## Isocitrate dehydrogenase [NAD] subunit 1, mitochondrial (IDH1), Saccharomyces cerevisiae

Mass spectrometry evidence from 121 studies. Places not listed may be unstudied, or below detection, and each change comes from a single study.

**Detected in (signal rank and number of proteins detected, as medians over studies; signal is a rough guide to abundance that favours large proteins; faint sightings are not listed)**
meiotic cells — rank 42 of 2600 (1 study)
colonies — rank 110 of 2500 (1 study)
cultured cells — rank 340 of 2800 (97 studies, middle half 200 to 450)
yeast bread (Triticum aestivum with Saccharomyces cerevisiae) — rank 340 of 1400 (1 study)

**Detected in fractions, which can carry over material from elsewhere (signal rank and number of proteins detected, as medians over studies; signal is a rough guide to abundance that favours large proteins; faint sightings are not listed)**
cultured cells, mitochondria — rank 25 of 2600 (7 studies, 10 to 49)
cultured cells, 3,000 g pellet — rank 170 of 3900 (1 study)
cultured cells, 1,000 g pellet — rank 190 of 3900 (1 study)
cultured cells, insoluble fraction — rank 350 of 3000 (2 studies, 290 to 400)
cultured cells, 6,000 g pellet — rank 410 of 4000 (1 study)
cultured cells, ribosomes — rank 300 of 1900 (1 study)
cultured cells, vacuoles — rank 280 of 1600 (4 studies, 140 to 360)
cultured cells, soluble fraction — rank 370 of 2200 (4 studies, 220 to 430)
cultured cells, nucleus — rank 570 of 3400 (2 studies, 260 to 880)
cultured cells, vacuolar membrane — rank 600 of 2600 (1 study)
cultured cells, chromatin — rank 860 of 4600 (1 study)
cultured cells, carbonate-washed membranes — rank 760 of 2900 (1 study)
cultured cells, crude membranes — rank 890 of 3500 (1 study)

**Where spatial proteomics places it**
mitochondrion — yeast cells

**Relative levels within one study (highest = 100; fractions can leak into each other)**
fractions of cultured cells: 100 kDa filter retentate 100, 50 kDa filter retentate 13, 30 kDa filter retentate 5
fractions of cultured cells: 3,000 g pellet 100, 1,000 g pellet 74, 6,000 g pellet 28, 12,000 g pellet 1

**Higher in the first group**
wild-type Saccharomyces cerevisiae cells grown in SCD medium; rpn4 deletion vs wild type, both untreated: 1.6x (n=4)
soluble fraction of Saccharomyces cerevisiae cultures; 37 °C for 30 min then recovery at 25 °C vs 25 °C: 1.8x (n=3)
Saccharomyces cerevisiae chemostat cultures at dilution rate 0.2 per hour; nitrogen limitation (C/N 30) vs carbon limitation: 1.4x (n=2)
Saccharomyces cerevisiae chemostat cultures at dilution rate 0.2 per hour; nitrogen limitation (C/N 50) vs carbon limitation: 1.4x (n=2)
Saccharomyces cerevisiae cells grown in synthetic complete glucose medium; ups1Δ vs wild type: 1.7x (n=4)
Saccharomyces cerevisiae whole-cell lysates from liquid culture; 48 h vs 24 h of growth, wild type: 3x (n=4)
clarified lysate of Saccharomyces cerevisiae BY4742 cells from log-phase culture; desiccated and rehydrated soluble fraction vs total lysate: 1.6x (n=3)
Saccharomyces cerevisiae cells; ethanol vs glucose as carbon source, wild type: 4.9x (n=4)
whole cells of Saccharomyces cerevisiae strain BY4741; oleate vs glucose as carbon source: 2.1x (n=4)

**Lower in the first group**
BY4741 yeast cells; NatA knockout vs wild type, both grown on glycerol: 1.6x (n=3)
Saccharomyces cerevisiae bioethanol strain Ethanol Red grown in anaerobic glucose-limited chemostats; 12 °C vs 30 °C: 2.7x (n=3)
sucrose gradient fractions of formaldehyde-crosslinked cytoplasmic extracts from Saccharomyces cerevisiae BY4741 cells; 0.45 mM H2O2 (15 min) vs untreated, monosome fraction: 2.6x (n=4)
sucrose gradient fractions of formaldehyde-crosslinked cytoplasmic extracts from Saccharomyces cerevisiae BY4741 cells; 10 mM 3-AT (15 min) vs untreated, monosome fraction: 6.2x (n=4)
Saccharomyces cerevisiae cells; 2 h recovery vs YPE growth, wild type: 2.2x (n=3)
Saccharomyces cerevisiae cells grown on synthetic minimal glucose medium for 24 h; PMR1 deletion vs wild type: 1.4x (n=3)
Saccharomyces cerevisiae BY4741 cells grown in YPD; tif51A-3 eIF5A mutant vs wild-type, both at 25°C: 1.6x (n=3)